DNAJA4 DnaJ (Hsp40) homolog, subfamily A, member 4, Equus caballus

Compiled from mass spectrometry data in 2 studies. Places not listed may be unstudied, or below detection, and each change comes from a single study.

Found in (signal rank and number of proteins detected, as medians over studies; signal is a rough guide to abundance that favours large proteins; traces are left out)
* right atrium	#1300 of 4800 (1 study)
* right ventricle	#1400 of 4600 (1 study)
* left ventricle	#1400 of 4500 (1 study)
* left atrium	#1700 of 3800 (2 studies, 1400 to 2100)